## Zinc finger CCCH domain-containing protein 12 (At1g32360), Arabidopsis thaliana

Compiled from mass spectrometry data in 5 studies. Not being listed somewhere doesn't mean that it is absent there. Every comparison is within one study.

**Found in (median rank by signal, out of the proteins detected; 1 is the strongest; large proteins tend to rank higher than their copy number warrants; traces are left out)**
• whole plant: #5600 of 10000 (1 study)

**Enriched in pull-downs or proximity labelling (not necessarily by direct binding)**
• SPL-GFP anti-GFP pull-down vs input [anti-GFP pull-downs from nuclear extracts of induced inflorescences of Arabidopsis thaliana pSPL:SPL-GFP pAP1:AP1-GR ap1 cal plants at 9 days after induction vs nuclear extracts of induced inflorescences of Arabidopsis thaliana pSPL:SPL-GFP pAP1:AP1-GR ap1 cal plants at 9 days after induction]: 3.6× (n=4)
• ACINUS-TurboID vs TurboID-YFP control [streptavidin pull-downs from 10-day-old Arabidopsis thaliana seedlings]: quantified only in ACINUS-TurboID (n=3)
• ACINUSΔRSB-TurboID vs TurboID-YFP control [streptavidin pull-downs from 10-day-old Arabidopsis thaliana seedlings]: quantified only in ACINUS ΔRSB-TurboID (n=3)
• PININ-TurboID vs TurboID-YFP control [streptavidin pull-downs from 10-day-old Arabidopsis thaliana seedlings]: quantified only in PININ-TurboID (n=3)
• RSB-TurboID pull-down vs YFP-TurboID control [streptavidin pull-downs from biotin-treated Arabidopsis thaliana seedlings expressing TurboID fusions]: 5.8× (n=3)
• AP1 pull-down vs YFP alone [GFP-trap pull-downs from nuclei of Arabidopsis thaliana shoot tissue]: 4.5× (n=3)